## EGM_01413 – Serine/threonine-protein phosphatase 2A 56 kDa regulatory subunit in Macaca fascicularis

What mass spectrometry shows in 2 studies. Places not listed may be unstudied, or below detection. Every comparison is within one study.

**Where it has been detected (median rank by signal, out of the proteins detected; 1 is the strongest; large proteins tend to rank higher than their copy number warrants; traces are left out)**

- liver: no. 2200 of 4300 (1 study)
- cerebral cortex: no. 2600 of 5300 (1 study)
- spinal cord: no. 2700 of 5200 (1 study)